**Escherichia coli Probable chaperone-like protein YdbL (ydbL)**

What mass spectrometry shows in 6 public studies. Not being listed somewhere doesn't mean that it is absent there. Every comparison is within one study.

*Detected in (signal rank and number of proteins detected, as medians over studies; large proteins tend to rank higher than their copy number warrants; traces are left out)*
- cultured cells	rank 1200 of 2200 (4 studies, 1100 to 1700)
- cultured cells (Escherichia coli with Escherichia virus T7)	rank 1700 of 2700 (1 study)

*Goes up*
- 5x rnpA49 amplification vs rnpA49 parent, both at 40 C, in Escherichia coli K-12 MG1655 cultures: 1.4× (n=2)

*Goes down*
- hfq deletion vs wild type, in Escherichia coli K-12 MG1655 cells grown in Gutnick minimal medium and nitrogen-starved for 24 h: 1.4× (n=3)